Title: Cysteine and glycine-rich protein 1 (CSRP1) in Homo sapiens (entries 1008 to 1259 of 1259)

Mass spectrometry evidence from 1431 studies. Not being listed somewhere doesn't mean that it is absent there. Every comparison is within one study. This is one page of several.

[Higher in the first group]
long-term zinc treatment vs untreated — human 22Rv1 prostate cancer cells — 1.6× (n=3)
gemcitabine (20 nM, 24 h) vs untreated — human A375 melanoma cells — 1.6× (n=3)
BRAF-inhibitor-resistant A375R vs parental A375, both DMSO-treated — BRAF-inhibitor-resistant human A375R melanoma cells selected with PLX4032 vs human A375 melanoma cells — 1.8× (n=4)
actinomycin D + nutlin-3a vs untreated — human A549 lung carcinoma cells (lysate) — 1.5× (n=3)
PR8 wild-type influenza A virus infection vs mock — human A549 cells — 1.7× (n=6)
PR8 virus with NS1 F103/M106 infection vs mock — human A549 cells — 1.5× (n=6)
SARS-CoV-2 infection (24 h) vs mock — human A549-ACE2 cells — 1.8× (n=4)
osteogenic induction for 14 days vs growth medium (day 0), mock control cells — human ASC/TERT1 adipose-derived mesenchymal stem cells carrying an empty vector — 2.1× (n=3)
osteogenic induction for 14 days vs growth medium (day 0), control shRNA cells — human ASC/TERT1 adipose-derived mesenchymal stem cells carrying a control shRNA vector — 1.6× (n=3)
EBV infection (28 days) vs uninfected — primary B cells isolated from human peripheral blood and cultured — 1.3× (n=3)
activated platelet-rich plasma vs platelet-poor plasma — blood plasma fractions of elderly patients after depletion of abundant proteins — 21× (n=32)
RS-35d (20 µM, 24 h) vs DMSO vehicle — human BxPC-3 pancreatic ductal adenocarcinoma cells — 2× (n=3)
SARS-CoV-2 infection (24 h) vs mock — human Calu-3 cells — 2× (n=3)
subarachnoid hemorrhage vs control — cerebrospinal fluid from human patients — 2.1× (n=4)
Plasmax vs DMEM culture medium — human CRL-1620 brain cancer cells — 1.7× (n=3)
Plasmax vs EMEM culture medium — human CRL-1620 brain cancer cells — 1.6× (n=3)
semantic dementia vs non-demented controls — laser-capture microdissected dentate gyrus of human hippocampus — 1.5× (n=15)
embryoid body differentiation vs undifferentiated stem cells — embryoid bodies differentiated from human H9 embryonic stem cells vs human H9 embryonic stem cells — 1.3× (n=3)
embryoid body differentiation vs undifferentiated stem cells — embryoid bodies differentiated from human HS980 embryonic stem cells vs human HS980 embryonic stem cells — 2.3× (n=3)
Barrett's esophagus vs normal esophagus — esophageal biopsies from humans — 5.2× (n=5)
ADAM12S overexpression vs ZsGreen control — human H1688 small cell lung cancer cells stably expressing ZsGreen — 1.6× (n=3)
USP18 knockout vs wild type, both treated with IFN — human HAP1 cells — quantified only in KO + IFN (n=3)
CSC-enriched spheroids in serum-free 3D culture vs adherent parental cells in serum-containing medium — human HCT116 colorectal cancer cells — 2.4× (n=3)
COX6B1 knockout vs wild type — human HEK293 cells — 6.2× (n=3)
ATP5F1B knockout vs wild type — human HEK293 cells — 14× (n=3)
SDHA knockout vs control — human HEK293 cells — 3.2× (n=3)
hypoxia (1% O2, 1 week) vs normoxia (21% O2) — human HEK293 wild-type cells — 2.1× (n=3)
14 days on 2D polystyrene vs day 0 — CD34-positive hematopoietic stem cells from mobilized peripheral blood of healthy donors, expanded in vitro — 1.8× (n=4)
10 µM tebufenpyrad vs DMSO solvent control, 24 h — culture medium of differentiated human HepaRG cells — 1.5× (n=3)
day 12 of hepatogenic differentiation vs day 0 undifferentiated — human induced pluripotent stem cells undergoing hepatogenic differentiation — 1.7× (n=4)
day 20 of HC3X differentiation vs day 0 undifferentiated — human induced pluripotent stem cells undergoing hepatogenic differentiation — 3.9× (n=4)
PSTK knockout vs wild type, both treated with BSO — human HT-1080 cells — 1.6× (n=5)
ionizing radiation-induced senescence vs proliferating cells — human hTERT RPE-1 retinal pigment epithelial cells — 2.3× (n=4)
Zika virus infection vs mock, in empty-vector control cells — human Huh7.5 hepatoma cells transduced with lentivirus — 2.1× (n=4)
dengue virus 2 infection vs mock, in empty-vector control cells — human Huh7.5 hepatoma cells transduced with lentivirus — 2.5× (n=5)
differentiation time point 10 vs time point 1 — human iPSC-derived NGN2-induced glutamatergic neurons — 12× (n=2)
9 days of differentiation vs undifferentiated iPSCs — human iPSC-derived NGN2-induced glial-free excitatory neurons (igNeurons) differentiated from iPSCs — 7× (n=3)
day 40 neurons vs undifferentiated iPSCs — human iPSC-derived NGN2-induced glial-free excitatory neurons (igNeurons) differentiated from iPSCs — 11× (n=3)
pro-fibrotic conditions (no bFGF, higher seeding density) vs control (bFGF) — decellularized extracellular matrix deposited by iPSC-derived cardiac fibroblasts — 2.2× (n=3)
day 60 vs day 5 of maturation, wild type — human iPSC-derived cardiomyocytes — 9.1× (n=3)
day 60 vs day 5 of maturation, cTnC D65A mutant — human iPSC-derived cardiomyocytes — 6× (n=3)
iPSC-derived endothelial cells (day 21) vs undifferentiated iPSCs — human iPSC-derived endothelial cells vs human induced pluripotent stem cells — 45× (n=3)
day 17 of differentiation vs day 0 — human induced pluripotent stem cells differentiated into keratinocytes in culture — 25× (n=5)
chronic BRAF-inhibitor resistant vs parental, both DMSO-treated — human K029A melanoma cells — 1.9× (n=3)
PMA vs untreated, in SNORD127-inactivated cells — human K562 cells with SNORD127 gene inactivated — 2.1× (n=3)
PMA vs untreated, in SNORD98-inactivated cells — human K562 cells with SNORD98 gene inactivated — 1.6× (n=4)
PMA vs untreated, in SNORD91A-inactivated cells — human K562 cells with SNORD91A gene inactivated — 1.7× (n=4)
day 34 vs day 22 of differentiation — kidney organoids differentiated from human induced pluripotent stem cells — 3.1× (n=3)
HFrEF without right ventricular dysfunction vs non-failing donor hearts — left ventricular myocardium of human hearts — 2.2× (n=10)
alcohol-related cirrhosis vs healthy liver — RIPA-soluble protein fraction of human liver tissue — 2.2× (n=11)
classical Hodgkin lymphoma cells vs small lymphocytic lymphoma cells — laser-microdissected cells from FFPE lymph node tissue of a patient with composite lymphoma — 2.3× (n=4, technical repeats)
TGF-β1 (10 days) vs untreated — human MCF10A cells — 1.7× (n=2)
long-term estrogen-deprived (LTED) vs parental, both serum-starved and unstimulated — human MCF7 breast cancer cells — 2.1× (n=3)
long-term estrogen-deprived (LTED) cells in their own estrogen-free medium vs parental cells in normal medium — human MCF7 breast cancer cells — 2.5× (n=3)
long-term estrogen deprivation vs parental regular medium — human MCF7 breast cancer cells — 2.6× (n=3)
palbociclib (7 days) vs DMSO, in serum-containing medium — human MDA-MB-231 breast cancer cells — 1.9× (n=2)
palbociclib (7 days) vs DMSO, serum-free medium for the last 24 h — human MDA-MB-231 breast cancer cells — 1.8× (n=3)
palbociclib (7 days) vs DMSO — serum-free culture medium of human MDA-MB-231 breast cancer cells — 2.1× (n=3)
DOT1L inhibitor plus EZH2 inhibitor vs DMSO — human OCI-Ly18 diffuse large B cell lymphoma cells — 1.6× (n=4)
radioresistant OE33R vs parental radiosensitive OE33P — human OE33 oesophageal adenocarcinoma cells — 1.6× (n=4)
acinar cell carcinoma vs normal — formalin-fixed paraffin-embedded pancreas tissue from people — 1.6× (n=9)
pancreatic ductal adenocarcinoma vs normal — formalin-fixed paraffin-embedded pancreas tissue from people — 3.2× (n=9)
HFrEF with right ventricular dysfunction vs non-failing donor hearts — right ventricular myocardium of human hearts — 1.7× (n=10)
palbociclib 6 days vs 2 days — human RPE1 cells arrested in G1 with palbociclib — 1.5× (n=3)
10 µM TBBPA vs DMSO (8 days) — in vitro differentiated human SGBS adipocytes — 1.6× (n=4)
FT671 vs DMSO, undifferentiated — human SH-SY5Y neuroblastoma cells — 2.4× (n=3)
500 nM decitabine vs untreated — human SKOV3-IP1 ovarian cancer cells — 1.6× (n=3)
leiomyosarcoma vs undifferentiated pleomorphic sarcoma — formalin-fixed paraffin-embedded soft tissue sarcoma tumours from patients — 2.4× (n=10)
semantic dementia vs non-demented controls — laser-microdissected grey matter of temporal cortex from human post-mortem brain — 2.9× (n=22)
early-onset Alzheimer's disease vs age-matched cognitively unimpaired younger controls — post-mortem middle temporal lobe grey matter from human donors — 2.2× (n=11)
late-onset Alzheimer's disease vs age-matched cognitively unimpaired older controls — post-mortem middle temporal lobe grey matter from human donors — 1.9× (n=31)
PMA-differentiated M0 macrophages vs undifferentiated THP-1 monocytes — PMA-differentiated human THP-1 macrophages vs human THP-1 cells — 1.6× (n=3)
U266 EVs vs MM.1s EVs — extracellular vesicles from human U266 multiple myeloma cells vs extracellular vesicles from human MM.1s multiple myeloma cells — 3.2× (n=3)
TA shRNA knockdown vs no knockdown, both with doxycycline for 9 days — human WaGa Merkel cell carcinoma cells — 1.5× (n=3)

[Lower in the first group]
22Rv1 prostate cancer cells vs benign RWPE-1 cells, both in MEM — human 22Rv1 prostate cancer cells vs human RWPE-1 benign prostate epithelial cells — 2.1× (n=3)
thalidomide-degrader-resistant vs parental — human A1847 ovarian cancer cells — 1.6× (n=4)
RTCB knockout vs non-targeting control, both pre-treated with interferon alpha — human A549 lung adenocarcinoma cells pre-treated with interferon alpha — 1.5× (n=4)
adrenocortical tumour vs normal adrenal tissue — adrenal gland tissue from children — 7.3× (n=32)
Y-39983 ROCK inhibitor (1 µM, 48 h) vs vehicle control — human ARPE-19 retinal pigment epithelial cells — 1.8× (n=3)
SARS-CoV-2 infection vs mock — primary human brain astrocytes cultured from healthy cortical tissue — 1.9× (n=3)
HIV-1 and SARS-CoV-2 co-infection vs mock — primary human brain astrocytes cultured from healthy cortical tissue — 2.5× (n=3)
EBV infection (2 days) vs uninfected — primary B cells isolated from human peripheral blood and cultured — 1.4× (n=3)
7 days storage vs immediate processing, citrate tube — large extracellular vesicles isolated from blood plasma of healthy adults — 12× (n=3)
adipogenic differentiation (14 days) vs undifferentiated — human bone marrow-derived mesenchymal stromal cells expanded in culture — 3.4× (n=5)
BT-549 triple-negative breast cancer cells vs non-tumorigenic MCF-10A cells — human BT-549 breast cancer cells vs human MCF-10A breast epithelial cells — 3× (n=9)
3D culture vs 2D culture — human C3A hepatocellular carcinoma cells — 1.7× (n=3)
ERRα shRNA knockdown vs control shRNA — human Caki-1 clear cell renal carcinoma cells — 2.8× (n=3)
development group (neonates and infants) vs children and adults — brain microvessels isolated from post-mortem human cortex — 2.1× (n=10)
doxycycline-induced EWSR1-FLI1 knockdown vs untreated — human CHLA-10 Ewing sarcoma cells with doxycycline-inducible EWSR1-FLI1 shRNA — 2× (n=3)
doxycycline-induced EWSR1-ERG knockdown vs untreated — human CHLA-25 Ewing sarcoma cells with doxycycline-inducible EWSR1-ERG shRNA — 1.7× (n=3)
primary colorectal cancer tumour vs normal colon tissue — formalin-fixed paraffin-embedded tissue from colorectal cancer patients — 1.9× (n=16)
FBL knockdown vs scrambled control, 96 h — cultured human cells — 1.4× (n=3)
conversion into adipocyte-like cells vs non-converted fibroblasts — normal human dermal fibroblasts cultured in vitro — 1.7× (n=6)
14 days of differentiation (PBS) vs undifferentiated — human neural stem cells differentiated in culture for 14 days vs human neural stem cells in culture — 5.6× (n=3)
30 days of differentiation vs undifferentiated stem cells — human neocortex-derived neuroepithelial stem cell cultures — 6× (n=3)
60 days of differentiation vs undifferentiated stem cells — human neocortex-derived neuroepithelial stem cell cultures — 8.1× (n=3)
90 days of differentiation vs undifferentiated stem cells — human neocortex-derived neuroepithelial stem cell cultures — 2.2× (n=3)
rosiglitazone vs solvent control — adipocytes differentiated in culture from stromal vascular fraction cells of human subcutaneous adipose tissue — 1.7× (n=7)
PNPLA3-I148M vs wild-type PNPLA3 — human Hep3B hepatoma cells with endogenous PNPLA3 (HiBiT-tagged) — 2.1× (n=8)
PNPLA3-I148M vs wild-type PNPLA3, both treated with oleic acid for 16 h — human Hep3B hepatoma cells with endogenous PNPLA3 (HiBiT-tagged) — 1.9× (n=8)
serum-free substitute vs fetal bovine serum at seeding, 1 week culture — 3D spheroids of primary human hepatocytes — 1.6× (n=4)
HCMV infection (72 h) vs mock, in wild-type cells — human HFF-1 foreskin fibroblasts — 2× (n=4)
HCMV infection (48 h) vs mock, in ZAP knockout cells — human HFF-1 foreskin fibroblasts — 1.5× (n=4)
HCMV infection (72 h) vs mock, in ZAP knockout cells — human HFF-1 foreskin fibroblasts — 2.2× (n=4)
MG132 (from 2 h after infection) vs no MG132, in vaccinia virus infection at 12 h — human HFFF-TERT fibroblasts — 1.3× (n=3)
vaccinia virus infection (18 h) vs mock — human HFFF-TERT fibroblasts, cell-surface glycoprotein enrichment — 1.6× (n=2)
Torin2 (24 h) vs DMSO — human HMC3 microglial cells — 1.7× (n=3)
miR-940 overexpression vs control pre-miR transfection — human HT-1080 fibrosarcoma cells — 1.5× (n=4)
Ngn2-induced neurons (18 days) vs hiPSCs — human hiPSC-derived Ngn2-induced neurons vs human hiPSCs — 1.8× (n=2)
day 7 of neuronal induction vs undifferentiated iPSCs — human iPSC-derived cells carrying doxycycline-inducible NGN2, cultured feeder-free — 3.4× (n=3)
day 14 of neuronal induction vs undifferentiated iPSCs — human iPSC-derived cells carrying doxycycline-inducible NGN2, cultured feeder-free — 3.2× (n=3)
iPSC 201B7 vs parental dermal fibroblasts — human induced pluripotent stem cells 201B7 vs human dermal fibroblasts HDF1388 in culture — 6.9× (n=3)
aneurysm tissue without thrombus vs control aorta — infrarenal abdominal aorta tissue from human adults — 6.1× (n=5)
day 3 of neuronal differentiation vs undifferentiated iPSCs — human KOLF2.1J iPSCs differentiated into neurons in culture — 2.1× (n=5)
day 7 of neuronal differentiation vs undifferentiated iPSCs — human KOLF2.1J iPSCs differentiated into neurons in culture — 5.8× (n=5)
day 10 of neuronal differentiation vs undifferentiated iPSCs — human KOLF2.1J iPSCs differentiated into neurons in culture — 3.4× (n=5)
day 14 of neuronal differentiation vs undifferentiated iPSCs — human KOLF2.1J iPSCs differentiated into neurons in culture — 2.5× (n=5)
day 21 of neuronal differentiation vs undifferentiated iPSCs — human KOLF2.1J iPSCs differentiated into neurons in culture — 1.9× (n=5)
day 5 vs day 0 of doxycycline-induced NGN3 differentiation — human NGN3-inducible iPSC-derived neurons (NGN3m line) differentiated in culture — 2.1× (n=3)
day 5 vs day 3 of doxycycline-induced NGN3 differentiation — human NGN3-inducible iPSC-derived neurons (NGN3m line) differentiated in culture — 2.5× (n=3)
day 7 of differentiation vs day 0 iPSCs — human Ff-I01 iPSCs differentiated into hepatocyte-like cells in 2D culture — 2.6× (n=3)
day 9 of differentiation vs day 0 iPSCs — human Ff-I01 iPSCs differentiated into hepatocyte-like cells in 2D culture — 2.7× (n=3)
day 11 of differentiation vs day 0 iPSCs — human Ff-I01 iPSCs differentiated into hepatocyte-like cells in 2D culture — 5.1× (n=3)
day 13 of differentiation vs day 0 iPSCs — human Ff-I01 iPSCs differentiated into hepatocyte-like cells in 2D culture — 5.8× (n=3)
day 17 of differentiation vs day 0 iPSCs — human Ff-I01 iPSCs differentiated into hepatocyte-like cells in 2D culture — 4.2× (n=2)
chromophobe renal cell carcinoma tumour vs adjacent healthy kidney tissue — adjacent non-tumour kidney tissue from patients with chromophobe renal cell carcinoma — 3.4× (n=10)
100 nM CG-428 (2 h) vs DMSO — human KM-12 colorectal cancer cells — 1.6× (n=3)
differentiation day 2 (48 h) vs proliferating myoblasts (day -1) — immortalized human KM155C25 skeletal muscle satellite cells — 1.5× (n=3)
differentiation day 3 (72 h) vs proliferating myoblasts (day -1) — immortalized human KM155C25 skeletal muscle satellite cells — 1.7× (n=3)
differentiation day 4 (96 h) vs proliferating myoblasts (day -1) — immortalized human KM155C25 skeletal muscle satellite cells — 1.7× (n=3)
lung adenocarcinoma vs matched adjacent normal lung — surgically resected lung tissue from lung adenocarcinoma patients — 2.8× (n=22)
lung tumor vs normal tumor-adjacent tissue — lung tissue of non-small cell lung cancer patients — 1.7× (n=25)
large cell carcinoma vs adenocarcinoma — early-stage non-small cell lung cancer tumours — 1.3× (n=22)
tamoxifen-resistant (TAMR) cells with 4-hydroxytamoxifen vs parental cells in normal medium — human MCF7 breast cancer cells — 1.8× (n=3)
MDA-MB-231 triple-negative breast cancer cells vs non-tumorigenic MCF-10A cells — human MDA-MB-231 breast cancer cells vs human MCF-10A breast epithelial cells — 1.6× (n=9)
radioresistant vs parental (radiosensitive) — human MDA-MB-231 triple-negative breast cancer cells — 1.9× (n=3)
formalin-fixed paraffin-embedded vs fresh frozen preservation — WHO grade I meningioma tumour tissue from patients — 1.8× (n=8)
100 nM crenolanib vs DMSO control — extracellular vesicles secreted by human MOLM-14 acute myeloid leukemia cells — 1.4× (n=3)
day 10 vs day 1 of differentiation, without IGF1 — primary human myotubes differentiated in culture from skeletal muscle myoblasts in serum-free medium — 1.7× (n=4)
day 10 vs day 1 of differentiation, with IGF1 — primary human myotubes differentiated in culture from skeletal muscle myoblasts in serum-free medium — 1.8× (n=4)
5 uM brequinar (24 h) vs DMSO — human PaTu-8902 pancreatic cancer cells — 1.5× (n=3)
500 nM brequinar (7 days) vs DMSO — human PaTu-8902 pancreatic cancer cells — 1.3× (n=3)
olaparib plus abiraterone (24 h) vs untreated — patient-derived organoids from metastatic prostate cancer (line B110L) — 1.6× (n=2)
olaparib plus abiraterone vs olaparib alone (24 h) — patient-derived organoids from metastatic prostate cancer (line B110L) — 1.5× (n=2)
doxycycline-induced EWSR1-FLI1 knockdown vs untreated — human RD-ES Ewing sarcoma cells with doxycycline-inducible EWSR1-FLI1 shRNA — 1.9× (n=3)
day 18 vs day 0 of neuronal induction, 3D culture — human ReNcell neural stem cells differentiated into neurons — 1.5× (n=2)
rosiglitazone vs DMSO (8 days) — in vitro differentiated human SGBS adipocytes — 1.6× (n=3)
10 µM TBBPS vs DMSO (8 days) — in vitro differentiated human SGBS adipocytes — 2.1× (n=4)
10 µM TCBPS vs DMSO (8 days) — in vitro differentiated human SGBS adipocytes — 1.7× (n=4)
differentiated vs undifferentiated, wild type — human SH-SY5Y neuroblastoma cells — 1.5× (n=3)
doxycycline-induced EWSR1-FLI1 knockdown vs untreated — human SK-ES-1 Ewing sarcoma cells with doxycycline-inducible EWSR1-FLI1 shRNA — 1.7× (n=3)
2 days after wounding vs 1 day after wounding — full-thickness skin biopsies from leg wounds of healthy older adults — 2.5× (n=14)
7 days after wounding vs 1 day after wounding — full-thickness skin biopsies from leg wounds of healthy older adults — 3.6× (n=14)
SW620 vs SW480 cells — human SW620 colorectal adenocarcinoma cells vs human SW480 colorectal adenocarcinoma cells — 1.4× (n=3)
squamous cell carcinoma vs basal cell carcinoma — tumour interstitial fluid from human skin tumour biopsies — 2.2× (n=7)
temozolomide for 6 days vs untreated — human U251 glioblastoma cells under continuous temozolomide treatment — 1.9× (n=5)
CPSF6 knockdown vs non-silencing control, both at 37 °C — human U-2 OS osteosarcoma cells — 1.6× (n=4)
CPSF6 knockdown vs non-silencing control, both at 32 °C — human U-2 OS osteosarcoma cells — 2.1× (n=4)
CPSF6 knockdown vs non-silencing control, both at 39 °C — human U-2 OS osteosarcoma cells — 1.8× (n=4)
TBXT-inhibiting DARPin D4 vs control DARPin E3_5, both with non-targeting sgRNA — human UM-Chor1 chordoma cells expressing Cas9 — 2.5× (n=3)
TBXT-inhibiting DARPin D4 vs control DARPin E3_5, both with IGFBP3 knockout — human UM-Chor1 chordoma cells expressing Cas9 — 2.4× (n=3)

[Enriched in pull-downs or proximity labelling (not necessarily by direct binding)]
NUDT6 lncRNA pull-down vs control RNA pull-down — biotinylated RNA pull-downs from human aortic smooth muscle cell lysate — 30× (n=6)
GSE1-V5 pull-down vs untagged control pull-down, both etoposide-treated — anti-V5 pull-downs from human HAP1 cells — 2.2× (n=3)
APEX2-ULK1 vs APEX2 alone, both with non-targeting siRNA — APEX2 proximity-labelling streptavidin pull-downs from human HEK293 Flp-In T-REx cells — 5.5× (n=3)
APEX2-ULK1 vs APEX2 alone, both with FIP200 siRNA — APEX2 proximity-labelling streptavidin pull-downs from human HEK293 Flp-In T-REx cells — 6.3× (n=3)
AFG3L2 E408Q-His pull-down vs cells without His-tagged bait — anti-His pull-downs from human HEK293T Flp-In T-REx cells after DSP cross-linking and digitonin lysis — 2.8× (n=4)
hydroxylamine-treated vs no-hydroxylamine control, oleic acid-treated cells — acyl-biotin exchange pull-downs from human umbilical vein endothelial cells (HUVEC) — quantified only in OA +HA (n=2)
OB-b3 probe vs parent compound OB-b alone — streptavidin-type (NeutrAvidin) enrichment of probe-labelled proteins from human SJSA-1 cells — quantified only in probe (n=4)
YFP-PML pull-down vs wild-type control pull-down, both untreated — anti-GFP nanobody pull-downs from nuclear extracts of human U2OS cells — 2.4× (n=4)
anti-SUMO2/3 IP vs control IgG IP, in wild-type cells — immunoprecipitates from human U2OS cells — 2.2× (n=3)
anti-SUMO2/3 IP vs control IgG IP, in SENP3 knockout cells — immunoprecipitates from human U2OS cells — 2.2× (n=3)
G3BP1-APEX vs NES-APEX pull-down, both with QUMA-1 and arsenate stress — streptavidin pull-downs of APEX-biotinylated proteins from tetracycline-induced human U2OS cells under sodium arsenate stress — 2.1× (n=4)
TurboID-TAp53β pull-down vs TurboID alone — streptavidin pull-downs from human U2OS Flp-In T-REx cells expressing TurboID fusions, induced with tetracycline for 24 h — 4.8× (n=3)
APEX2-ULK1 wild type vs APEX2 alone, both tethered to mitochondria — APEX2 proximity-labelling streptavidin pull-downs from human U2OS Flp-In T-REx cells expressing mitochondria-anchored FRB-FIS1 — 3.9× (n=3)
FRS2-APEX2 pull-down vs FRS2-mNeonGreen no-APEX control, in serum-free medium — streptavidin pull-downs of biotin-phenol-labeled proteins from human UW228 medulloblastoma cells expressing FRS2 fusions — 4.1× (n=3)

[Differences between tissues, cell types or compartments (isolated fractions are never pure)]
embryonal carcinoma cells vs foreskin fibroblasts — Homo sapiens — 5× lower (n=3)
late vs early endosomes, infected without amphotericin B — Homo sapiens A549 cells — 4.7× lower (n=3)
primary adipocytes vs stromal vascular fraction — Homo sapiens — 9.2× lower (n=7)
heparin cation exchange peak vs protein extract — guanidine-HCl extracts of thoracic aortic aneurysm tissue from patients — 2.3× higher (n=4)
density fraction 8 vs fraction 1 — extracellular vesicles isolated by density gradient from postmortem brain tissue of individuals with Alzheimer's disease — 1.9× lower (n=5)
immune-enriched vs tumor-enriched cellular neighborhood — archival FFPE triple-negative breast cancer tissue, laser-microdissected cellular neighborhoods — 1.8× lower (n=4)
CAF secretome vs colorectal cancer cell secretome — Homo sapiens culture medium — 1.9× higher (n=9)
cancer-associated fibroblasts vs cancer cell lines — Homo sapiens — 3× higher (n=3)
P1 subpopulation vs unfractionated bulk sEVs — Homo sapiens cardiac progenitor cells extracellular vesicles — 2.1× higher (n=4)
nucleus vs cytosol, resting cells — Homo sapiens CD4+ T cells — 4.1× lower (n=3)
membrane/organelle fraction vs cytosol, resting cells — Homo sapiens CD4+ T cells — 2.9× lower (n=3)
CD8+ T cells vs B cells — Homo sapiens — 2.7× higher (n=4)
isolated cerebral vessels vs bulk cortical tissue — cortical brain tissue of healthy adult humans — 15× lower (n=4)
embryonic stem cells vs foreskin fibroblasts — Homo sapiens — 55× lower (n=3)
epithelium overlying fibroblastic foci vs IPF alveoli — laser-capture microdissected formalin-fixed lung tissue from humans — 1.6× lower (n=11)
FOXJ1-positive vs FOXJ1-negative epithelium — laser-microdissected epithelial cells from human fallopian tube lesions and high-grade serous carcinoma — 1.9× lower (n=25)
fibroblasts vs embryonic stem cells — Homo sapiens — 1.6× higher (n=3)
fibroblastic foci vs IPF alveoli — laser-capture microdissected formalin-fixed lung tissue from humans — 6.8× higher (n=12)
fibroblasts vs iPSCs — Homo sapiens — 7.2× higher (n=3)
foreskin fibroblasts vs H9 embryonic stem cells — Homo sapiens — 12× higher (n=3)
foreskin fibroblasts vs HS980 embryonic stem cells — Homo sapiens — 4.2× higher (n=3)
nuclear vs cytoplasmic fraction, mock-infected — Homo sapiens foreskin fibroblasts — 6.9× lower (n=3)
tumor cell regions vs cancer-associated fibroblast regions — Homo sapiens — 18× lower (n=3)
plasma membrane vs crude membrane in HBMEC/ciB cells — Homo sapiens HBMEC/ciB cells — 1.7× higher (n=3)
plasma membrane vs crude membrane in hCMEC/D3 cells — Homo sapiens hCMEC/D3 cells — 1.9× higher (n=3)
immortalized HCMEC/D3 cells vs primary HBMVEC — Homo sapiens — 1.6× lower (n=3)
HCT116 vs HCT15 cells, both with BSA vehicle — Homo sapiens — 1.6× lower (n=6)
hepatic stellate cells vs hepatocytes — Homo sapiens — 15× higher (n=3)
HepG2 cells vs PH5CH hepatocytes — Homo sapiens — 4.5× lower (n=3)
HT-29 cells vs iPSCs — Homo sapiens — 2.3× higher (n=3)
Huh-7 Lunet hepatoma cells vs HEK293 cells — Homo sapiens — quantified only in Huh-7 Lunet (n=4)
HUVECs vs iPSCs — Homo sapiens — 32× higher (n=3)
100,000 g pellet vs 10,000 g pellet — extracellular vesicles from conditioned medium of human Jurkat cells — 5.6× lower (n=3)
KURAMOCHI vs OVSAHO cells — Homo sapiens — 2.7× higher (n=6)
KURAMOCHI vs NIHOVCAR3 cells — Homo sapiens — 4.1× higher (n=6)
KURAMOCHI vs CAOV3 cells — Homo sapiens — 8.3× higher (n=6)
liver sinusoidal endothelial cells vs hepatocytes — Homo sapiens — 6.1× higher (n=3)
low-density vs normal-density neutrophils, both from G-CSF-treated donors — Homo sapiens — 3.3× higher (n=6)
blood vessels vs alveoli — laser-microdissected formalin-fixed paraffin-embedded lung sections from people with idiopathic pulmonary fibrosis — 5× higher (n=3)
MCF-7 vs HEK293 cells — Homo sapiens — 3.6× higher (n=3)
stroma vs tumor epithelium — Homo sapiens — 5.2× higher (n=15)
PC3 vs 22RV1 cells, both vehicle controls in full medium — Homo sapiens — 1.9× higher (n=2)
RKO cells vs iPSCs — Homo sapiens — 1.5× higher (n=3)
tumor cell compartment vs stroma compartment, primary tumor — Homo sapiens — 4.3× lower (n=12)
small extracellular vesicles vs cell lysate — human SW480 colorectal cancer cells — 2.6× higher (n=3)
large extracellular vesicles vs cell lysate — human SW480 colorectal cancer cells — 3.3× higher (n=3)
small membrane-bound remnants vs cell lysate — human SW480 colorectal cancer cells — 2.2× higher (n=3)
small extracellular vesicles vs cell lysate — human SW620 colorectal cancer cells — 6.3× higher (n=3)
large extracellular vesicles vs cell lysate — human SW620 colorectal cancer cells — 7.3× higher (n=3)
small membrane-bound remnants vs cell lysate — human SW620 colorectal cancer cells — 2.8× higher (n=3)
fibroblast-like synoviocytes vs mesenchymal stromal cells — Homo sapiens — 5.2× lower (n=5)
extracellular vesicles vs whole cell lysate — Homo sapiens trophectoderm stem cells — 1.6× lower (n=6)
white matter vs cortex in control brain — laser-microdissected formalin-fixed post-mortem human brain tissue — 5.7× higher (n=3)

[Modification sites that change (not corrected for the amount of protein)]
K108 acetylation (P21291): MS-275 (3 µM, 24 h) vs untreated — human HAP1 cells — 1.8× higher (n=3)
K108 acetylation (P21291): HDAC3 knockout with catalytically inactive HDAC3 vs wild type — human HAP1 cells — 1.9× higher (n=3)
K112 acetylation (P21291): MS-275 (3 µM, 24 h) vs untreated — human HAP1 cells — 1.5× higher (n=3)
K112 acetylation (P21291): HDAC3 knockout with catalytically inactive HDAC3 vs wild type — human HAP1 cells — 2.3× higher (n=3)
K131 acetylation (P21291): HDAC3 knockout with catalytically inactive HDAC3 vs wild type — human HAP1 cells — 1.6× higher (n=3)
K8 acetylation (P21291): HDAC3 knockout with catalytically inactive HDAC3 vs wild type — human HAP1 cells — 1.9× higher (n=3)
K84 acetylation (P21291): HDAC3 knockout with catalytically inactive HDAC3 vs wild type — human HAP1 cells — 2.1× higher (n=3)
K91 acetylation (P21291): HDAC3 knockout with catalytically inactive HDAC3 vs wild type — human HAP1 cells — 1.4× higher (n=3)
S192 phosphorylation (P21291): CT45 siRNA vs control siRNA, carboplatin — human 59M ovarian cancer cells — 2.3× higher (n=4)
S192 phosphorylation (P21291): SARS-CoV-2 infection (24 h) vs mock — human A549-ACE2 cells — 2.2× higher (n=3)
S192 phosphorylation (P21291): RICTOR shRNA vs scrambled shRNA, both not irradiated — human ACHN kidney cancer cells with RICTOR shRNA vs human ACHN kidney cancer cells with scrambled shRNA — 2× higher (n=4)
S192 phosphorylation (P21291): monkeypox virus infection (24 h) vs mock — human foreskin fibroblast HFF-1 cells — 2.2× higher (n=5)
S192 phosphorylation (P21291): cisplatin for 24 h vs untreated, V5 control cells — human OVCAR5 ovarian cancer cells — 1.9× lower (n=4)
S192 phosphorylation (P21291): cisplatin for 24 h vs untreated, V5-CT45 cells — human OVCAR5 ovarian cancer cells — 2.5× lower (n=4)
S192 phosphorylation (P21291): pancreatic tumor vs non-tumor tissue — human pancreatic tissue — 2.8× higher (n=15)
S192 phosphorylation (P21291): DYRK1B-SFB overexpression (doxycycline, 36 h) vs DYRK1B control line — human RPE1 epithelial cells — 1.7× higher (n=2)
S192 phosphorylation (P21291): kinase-dead DYRK1A(K188R)-SFB vs wild-type DYRK1A-SFB overexpression — human RPE-1 retinal pigment epithelial cells — 1.4× lower (n=4)
S81 phosphorylation (P21291): 10% serum (10 min) vs untreated — human BT-474 cells — 16× lower (n=4)
S81 phosphorylation (P21291): 10% serum (10 min) vs untreated — human cardiac myocytes (HCM) in culture — 1.8× lower (n=4)
S81 phosphorylation (P21291): 10% serum (10 min) vs untreated — human DLD-1 cells — 2.6× lower (n=4)
S81 phosphorylation (P21291): 10% serum (10 min) vs untreated — human ML-1 cells — 1.6× lower (n=4)
S81 phosphorylation (P21291): DYRK1B-SFB overexpression (doxycycline, 36 h) vs DYRK1B control line — human RPE1 epithelial cells — 1.4× higher (n=2)
T79 and/or S81 phosphorylation (P21291): 2 µM rosiglitazone vs solvent control — differentiated human SGBS adipocytes at day 12 — 2.6× lower (n=4)
Y71 phosphotyrosine (P21291): CRP-XL (10 µg/ml, 5 min) vs resting — washed blood platelets from healthy adult volunteers — 1.7× higher (n=5)